# Acyl-CoA synthetase short chain family member 3 (ACSS3) in Cavia porcellus

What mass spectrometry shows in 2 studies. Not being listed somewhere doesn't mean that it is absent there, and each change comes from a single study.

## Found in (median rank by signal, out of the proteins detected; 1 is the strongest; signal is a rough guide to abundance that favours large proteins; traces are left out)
cochlea  #280 of 1300 (1 study)
choroid  #1700 of 6700 (1 study)
sclera  #2300 of 6100 (1 study)